# pscJ Lipoprotein in Pseudomonas aeruginosa

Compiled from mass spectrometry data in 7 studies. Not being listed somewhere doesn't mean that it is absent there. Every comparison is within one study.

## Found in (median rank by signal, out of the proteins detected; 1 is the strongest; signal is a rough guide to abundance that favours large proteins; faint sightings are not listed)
- cultured cells	#2100 of 3300 (5 studies, 1600 to 2700)
- cultured cells (Pseudomonas aeruginosa with Pseudomonas phage phiKZ)	#2100 of 3300 (1 study)
- cultured cells (Pseudomonas aeruginosa with Pseudomonas phage WCHPA-P1)	#2400 of 3400 (1 study)

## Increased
- nutrient-replete growth vs 48 h nitrogen starvation — Pseudomonas aeruginosa UCBPP-PA14 cells in MOPS minimal medium — 5.6× (n=4)

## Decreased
- hydrogen peroxide (2 h) vs untreated 2 h control — Pseudomonas aeruginosa clinical isolate LESB58 grown in cation-adjusted Mueller-Hinton broth — 3.2× (n=4)